== AQR1 (Probable transporter AQR1), Saccharomyces cerevisiae [P53943] ==

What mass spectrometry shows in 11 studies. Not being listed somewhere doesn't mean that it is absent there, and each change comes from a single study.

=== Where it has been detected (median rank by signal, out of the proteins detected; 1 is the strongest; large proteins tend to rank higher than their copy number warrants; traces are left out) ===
* cultured cells: #3100 of 4600 (2 studies, 2300 to 3900)

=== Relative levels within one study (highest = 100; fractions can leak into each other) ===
* fractions of cultured cells: 30 kDa filter retentate 100, 50 kDa filter retentate 53, 100 kDa filter retentate 40

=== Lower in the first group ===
* tunicamycin (4 h) vs untreated — wild-type Saccharomyces cerevisiae cells grown in SCD medium — quantified only in WT untreated (n=4)
* tunicamycin (4 h) vs untreated, in rpn4 deletion cells — wild-type Saccharomyces cerevisiae cells grown in SCD medium — quantified only in rpn4 untreated (n=4)
* 2 h glycerol at 37°C vs glucose, wild type — Saccharomyces cerevisiae BY4741 cells — quantified only in WT glucose (n=4)
* desiccated and rehydrated soluble fraction vs total lysate — clarified lysate of Saccharomyces cerevisiae BY4742 cells from log-phase culture — 2.6-fold (n=3)
* strain YSy764 vs wild-type BY4741, both in SC medium — Saccharomyces cerevisiae cells — 1.5-fold (n=3)

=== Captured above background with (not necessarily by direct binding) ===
* Pex3-TurboID pull-down vs control without TurboID, both with 100 µM biotin for 3 h — streptavidin pull-downs from Saccharomyces cerevisiae cells overexpressing Pex3 under the TEF1 promoter, grown in YPAD with biotin — quantified only in Pex3-TurboID (n=3)

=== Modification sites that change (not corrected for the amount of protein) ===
* S36 phosphorylation (P53943): nitrogen starvation vs exponential growth, wild type — Saccharomyces cerevisiae wild-type cells grown in synthetic dextrose complete medium — 1.8-fold lower (n=6)
* S53 phosphorylation (P53943): rapamycin for 1 h vs untreated, in npr1 deletion cells — Saccharomyces cerevisiae cells grown in synthetic dextrose complete medium — 1.6-fold lower (n=3)
* S53 phosphorylation (P53943): starvation vs exponential growth — Saccharomyces cerevisiae BY4741 cells — quantified only in Exponential (n=2)
* S6 phosphorylation (P53943): starvation vs exponential growth — Saccharomyces cerevisiae BY4741 cells — quantified only in Exponential (n=2)
* S6 and/or T9 phosphorylation (P53943): 8 days of starvation vs exponential growth, both untreated — Saccharomyces cerevisiae cells grown in SD medium — quantified only in exponential untreated (n=3)
* S6 and/or T9 phosphorylation (P53943): heat shock vs exponential growth, both untreated — Saccharomyces cerevisiae cells grown in SD medium — quantified only in exponential untreated (n=3)
* T28 phosphorylation (P53943): rapamycin for 1 h vs untreated, in npr1 deletion cells — Saccharomyces cerevisiae cells grown in synthetic dextrose complete medium — 1.7-fold lower (n=3)
* T28 phosphorylation (P53943): starvation vs exponential growth — Saccharomyces cerevisiae BY4741 cells — quantified only in Exponential (n=2)
* T51 phosphorylation (P53943): rapamycin for 1 h vs untreated, in npr1 deletion cells — Saccharomyces cerevisiae cells grown in synthetic dextrose complete medium — 1.7-fold lower (n=3)
* T9 phosphorylation (P53943): rapamycin for 1 h vs untreated, in npr1 deletion cells — Saccharomyces cerevisiae cells grown in synthetic dextrose complete medium — 1.5-fold lower (n=3)
* T9 phosphorylation (P53943): starvation vs exponential growth — Saccharomyces cerevisiae BY4741 cells — quantified only in Exponential (n=2)